Title: PC 18:2_18:4

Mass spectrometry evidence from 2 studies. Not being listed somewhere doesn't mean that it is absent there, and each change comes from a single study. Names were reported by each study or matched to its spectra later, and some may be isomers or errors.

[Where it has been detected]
- MCF-7 cells (Homo sapiens) | 1 study
- bone marrow-derived macrophages (Mus musculus) | 1 study

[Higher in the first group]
- LPS plus IFNγ vs untreated [bone marrow-derived macrophages from mice]: 4-fold (n=4)

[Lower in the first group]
- hippuric acid pre-treatment vs none, both stimulated with LPS plus IFNγ [bone marrow-derived macrophages from mice]: 1.6-fold (n=4)